## Arabidopsis thaliana MKK5 – Mitogen-activated protein kinase kinase 5

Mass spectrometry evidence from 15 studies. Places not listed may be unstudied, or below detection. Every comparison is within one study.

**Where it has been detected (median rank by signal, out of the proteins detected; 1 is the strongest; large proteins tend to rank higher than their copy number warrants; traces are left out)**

  seed  rank 2000 of 7800 (1 study)
  whole plant  rank 2800 of 10000 (1 study)
  shoot  rank 2400 of 6100 (2 studies, 2300 to 2600)
  root  rank 3000 of 7100 (4 studies, 2100 to 5500)
  leaf  rank 2500 of 3800 (2 studies, 2200 to 2900)
  seedling  rank 3500 of 5800 (3 studies, 2500 to 3600)

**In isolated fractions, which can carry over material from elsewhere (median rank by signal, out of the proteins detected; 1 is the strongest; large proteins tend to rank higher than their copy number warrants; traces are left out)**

  chloroplasts  rank 800 of 3700 (1 study)

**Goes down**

  carbon starvation vs control with carbon, in atg7 knockout, in Arabidopsis thaliana plants: 1.9x (n=4)

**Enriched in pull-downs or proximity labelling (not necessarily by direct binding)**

  YFP-RH3 pull-down vs untransformed control, Pst DC3000 hrcC- inoculated, in anti-GFP pull-downs from leaves of adult Arabidopsis thaliana plants inoculated with Pseudomonas syringae pv. tomato DC3000 hrcC-: quantified only in RH3 hrcC- (n=3)
  YFP-RH3 pull-down vs untransformed control, Pst DC3000 (HopZ1a) inoculated, in anti-GFP pull-downs from leaves of adult Arabidopsis thaliana plants inoculated with Pseudomonas syringae pv. tomato DC3000 (HopZ1a): quantified only in RH3 HopZ1a (n=3)
  GFP-FREE1 pull-down vs GFP alone, in anti-GFP pull-downs from Arabidopsis thaliana seedlings: quantified only in GFP-FREE1 (n=3)